GLYMA_11G252800 (DUF1264 domain-containing protein), Glycine max [I1LN49]

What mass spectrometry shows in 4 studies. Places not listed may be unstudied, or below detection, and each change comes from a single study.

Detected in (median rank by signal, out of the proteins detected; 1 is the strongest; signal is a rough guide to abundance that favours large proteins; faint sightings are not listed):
• miso (microbial community with Glycine max) | #55 of 1200 (1 study)
• tofu | #81 of 1300 (1 study)
• tempeh (microbial community with Glycine max) | #72 of 1100 (1 study)
• radicle | #290 of 3100 (1 study)
• root | #680 of 5500 (1 study)

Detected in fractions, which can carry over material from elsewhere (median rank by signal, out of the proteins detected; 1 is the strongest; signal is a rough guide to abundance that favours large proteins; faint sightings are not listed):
• seed, protein isolate | #39 of 220 (1 study)

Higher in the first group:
• roots including hypocotyl of 4-day-old soybean seedlings, cultivar Enrei; flooding (2 days) vs non-flooded, in wild type: 1.9x (n=3)
• roots including hypocotyl of 4-day-old soybean seedlings, flooding-tolerant mutant line; flooding (2 days) vs non-flooded, in mutant line: 1.9x (n=3)